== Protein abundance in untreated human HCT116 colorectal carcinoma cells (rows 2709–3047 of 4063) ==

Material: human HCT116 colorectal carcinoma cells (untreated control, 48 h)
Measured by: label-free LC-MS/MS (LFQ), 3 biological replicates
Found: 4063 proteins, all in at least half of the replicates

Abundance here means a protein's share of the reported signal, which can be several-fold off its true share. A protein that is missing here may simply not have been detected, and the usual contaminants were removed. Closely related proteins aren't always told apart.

LAMB2: 19 ppm; CHD1L: 19 ppm; CD2BP2: 19 ppm; NCEH1: 18 ppm; DPM3: 18 ppm; RPP40: 18 ppm; HTATIP2: 18 ppm; RRP15: 18 ppm; ASRGL1: 18 ppm; STX18: 18 ppm; ITGAV: 18 ppm; RTKN: 18 ppm; TATDN1: 18 ppm; VIRMA: 18 ppm; SCO2: 18 ppm; MAP2K3: 18 ppm; UCK2: 18 ppm; QTRT1: 18 ppm; TOM1: 18 ppm; MRPL57: 18 ppm; WAPL: 18 ppm; DDB2: 18 ppm; NACC1: 18 ppm; COX7C: 18 ppm; TPP1: 18 ppm; CPD: 18 ppm; QRSL1: 18 ppm; BSDC1: 18 ppm.
GNL3L: 18 ppm; POLR2G: 18 ppm; PTBP3: 18 ppm; VAC14: 18 ppm; THEM6: 18 ppm; FMR1: 18 ppm; BDH1: 18 ppm; ACSL1: 18 ppm; ABRAXAS2: 18 ppm; RDH14: 18 ppm; SENP3: 18 ppm; AKAP8L: 18 ppm; PPP1R2/PPP1R2B: 18 ppm; RBM12B: 18 ppm; CDK12: 18 ppm; OSTC: 18 ppm; ATG4B: 18 ppm; NQO2: 18 ppm; GTF3C3: 18 ppm; POLR3A: 18 ppm; GMPPA: 18 ppm; OS9: 18 ppm; AIFM2: 18 ppm; TMTC3: 18 ppm; DERA: 18 ppm; SRBD1: 18 ppm; GPRC5A: 18 ppm; TAP1: 18 ppm.
BAX: 18 ppm; MPHOSPH6: 18 ppm; CPSF4: 18 ppm; GNA13: 18 ppm; ADAM10: 18 ppm; TBC1D15: 18 ppm; BORCS7: 18 ppm; TP53I3: 18 ppm; MORC3: 18 ppm; AKT1S1: 18 ppm; NUDT19: 17 ppm; WBP2: 17 ppm; MYO9B: 17 ppm; DHCR24: 17 ppm; STK4: 17 ppm; KIF2A: 17 ppm; SEL1L: 17 ppm; OVCA2: 17 ppm; NEDD4L: 17 ppm; POLR2I: 17 ppm; TMEM109: 17 ppm; UBR7: 17 ppm; RNF214: 17 ppm; SEH1L: 17 ppm; ABCB7: 17 ppm; PALM2AKAP2: 17 ppm; SNX12: 17 ppm; PTPN12: 17 ppm.
TRAFD1: 17 ppm; PRC1: 17 ppm; RPS19BP1: 17 ppm; KIF21A: 17 ppm; TACC1: 17 ppm; CFDP1: 17 ppm; CTH: 17 ppm; XPOT: 17 ppm; COMMD9: 17 ppm; NEMF: 17 ppm; FNDC3A: 17 ppm; XAB2: 17 ppm; UBQLN4: 17 ppm; POLD2: 17 ppm; CHMP4A: 17 ppm; MAP2K4: 17 ppm; TONSL: 17 ppm; MBD2: 17 ppm; XPNPEP3: 17 ppm; FRG1: 17 ppm; MBOAT7: 17 ppm; CSNK1A1/CSNK1A1L: 17 ppm; NFATC2IP: 17 ppm; MRPL21: 17 ppm; XPO7: 17 ppm; MRPL14: 17 ppm; CUTC: 17 ppm; NHERF2: 17 ppm.
VPS37B: 17 ppm; LEO1: 17 ppm; CHAF1A: 17 ppm; LAS1L: 17 ppm; GTPBP10: 17 ppm; TRMT6: 17 ppm; PTMS: 17 ppm; GINS3: 17 ppm; EPHX2: 17 ppm; ANKRD28: 17 ppm; UBLCP1: 17 ppm; REPS1: 17 ppm; RIN1: 17 ppm; FLOT2: 17 ppm; PPP6C: 17 ppm; UBE4A: 17 ppm; NT5C: 17 ppm; HM13: 17 ppm; DPP9: 17 ppm; GSK3A: 17 ppm; RHOT2: 17 ppm; AMPD2: 17 ppm; CKS1B: 17 ppm; APPL1: 17 ppm; TFIP11: 17 ppm; RELA: 17 ppm; SRA1: 16 ppm; COG5: 16 ppm.
ARF6: 16 ppm; OXA1L: 16 ppm; GPAT3: 16 ppm; IPO8: 16 ppm; IRS1: 16 ppm; PAK4: 16 ppm; POMK: 16 ppm; RBM7: 16 ppm; ASH2L: 16 ppm; WASL: 16 ppm; DIMT1: 16 ppm; DDX31: 16 ppm; GTF3C2: 16 ppm; PRKACA: 16 ppm; MRPL17: 16 ppm; DIS3L2: 16 ppm; PRKAA1: 16 ppm; STAG2: 16 ppm; CASK: 16 ppm; THOC1: 16 ppm; NCSTN: 16 ppm; CNOT7: 16 ppm; FDX1: 16 ppm; SCO1: 16 ppm; DBR1: 16 ppm; RIOK1: 16 ppm; CHUK: 16 ppm; SPCS3: 16 ppm.
POLD3: 16 ppm; GNAI1: 16 ppm; DPH5: 16 ppm; NFU1: 16 ppm; CTPS2: 16 ppm; LRSAM1: 16 ppm; TAOK1: 16 ppm; MED18: 16 ppm; PRPF38A: 16 ppm; MAD2L1: 16 ppm; ZMYND8: 16 ppm; IRGQ: 16 ppm; POM121C/POM121: 16 ppm; SPCS1: 16 ppm; NDUFS4: 16 ppm; ANKHD1: 16 ppm; HMGCL: 16 ppm; MVB12A: 16 ppm; SLX9: 16 ppm; PPP4R1: 16 ppm; UFC1: 16 ppm; CWC22: 16 ppm; EXOSC9: 16 ppm; COG1: 16 ppm; EPS15: 16 ppm; SLC25A4: 16 ppm; EARS2: 16 ppm; NOM1: 16 ppm.
SRCAP: 16 ppm; TXN2: 16 ppm; ALDH6A1: 16 ppm; NDUFS7: 16 ppm; DUSP12: 16 ppm; DDI2: 16 ppm; DHX37: 16 ppm; MYO1D: 16 ppm; TIMM9: 16 ppm; METTL14: 16 ppm; NECAP2: 16 ppm; SNX4: 16 ppm; PPP1R13L: 16 ppm; RTF1: 16 ppm; ARL6IP5: 15 ppm; MET: 15 ppm; ERI3: 15 ppm; MMGT1: 15 ppm; CNOT10: 15 ppm; MRPL48: 15 ppm; STAMBP: 15 ppm; RBM34: 15 ppm; POLR1B: 15 ppm; MDK: 15 ppm; PPWD1: 15 ppm; SUGP1: 15 ppm; SLC12A2: 15 ppm; GLMN: 15 ppm.
PKN2: 15 ppm; DNAAF10: 15 ppm; RIOK2: 15 ppm; GPATCH4: 15 ppm; FXR2: 15 ppm; RHOC: 15 ppm; INPP1: 15 ppm; AKT1: 15 ppm; UBL5: 15 ppm; HIP1: 15 ppm; PNPLA6: 15 ppm; CDA: 15 ppm; PTPN6: 15 ppm; MRPL38: 15 ppm; ENOSF1: 15 ppm; NIT1: 15 ppm; ISY1: 15 ppm; FANCI: 15 ppm; PAPSS2: 15 ppm; SNX27: 15 ppm; POLR2D: 15 ppm; JUNB: 15 ppm; PDCD2: 15 ppm; KIF22: 15 ppm; GET4: 15 ppm; AUP1: 15 ppm; ACAA2: 15 ppm; RBM42: 15 ppm.
ATG7: 15 ppm; PRORP: 15 ppm; CHMP7: 15 ppm; UBXN4: 15 ppm; FHOD1: 15 ppm; NDUFAF3: 15 ppm; ASL: 15 ppm; EMC2: 15 ppm; RALA: 15 ppm; RIOX2: 15 ppm; MRM3: 15 ppm; ANAPC2: 14 ppm; FERMT1: 14 ppm; ASAH1: 14 ppm; MAP7: 14 ppm; L2HGDH: 14 ppm; WDR33: 14 ppm; NOP9: 14 ppm; CUSTOS: 14 ppm; HIGD1A/HIGD1C: 14 ppm; RGPD3: 14 ppm; ZNHIT2: 14 ppm; RABEP2: 14 ppm; EXOC4: 14 ppm; STRN: 14 ppm; WASHC2A: 14 ppm; TFB2M: 14 ppm; RBBP5: 14 ppm.
HACD3: 14 ppm; NSA2: 14 ppm; PHLDA2: 14 ppm; ATP13A1: 14 ppm; GTF2E1: 14 ppm; RNF2: 14 ppm; COMMD8: 14 ppm; EFL1: 14 ppm; FPGS: 14 ppm; AASDHPPT: 14 ppm; VWA8: 14 ppm; CCDC137: 14 ppm; USP48: 14 ppm; CBX8: 14 ppm; TNFAIP8: 14 ppm; EPB41: 14 ppm; EXOC2: 14 ppm; ZC3H18: 14 ppm; POLE: 14 ppm; MED16: 14 ppm; DDX28: 14 ppm; LRCH3: 14 ppm; CCS: 14 ppm; ASCC3: 14 ppm; GSTT2B/GSTT2: 14 ppm; LIMS1: 14 ppm; UQCC3: 14 ppm; MRPS30: 14 ppm.
APP: 14 ppm; CLPTM1: 14 ppm; TAF4: 14 ppm; GNAI3: 14 ppm; INTS1: 14 ppm; SUZ12: 14 ppm; ARRB2: 14 ppm; TTC9C: 14 ppm; PPP1R18: 14 ppm; ENDOD1: 14 ppm; PDS5B: 14 ppm; INTS7: 14 ppm; SGPL1: 14 ppm; CDC27: 14 ppm; RNF25: 14 ppm; COG7: 14 ppm; MRPL53: 14 ppm; NRAS: 14 ppm; STX4: 14 ppm; SQOR: 13 ppm; SHOC2: 13 ppm; ATG5: 13 ppm; GADD45GIP1: 13 ppm; PRCC: 13 ppm; ATP6V1D: 13 ppm; PDPR: 13 ppm; ASF1A: 13 ppm; DIP2B: 13 ppm.
MLF2: 13 ppm; AGO2: 13 ppm; HDAC2: 13 ppm.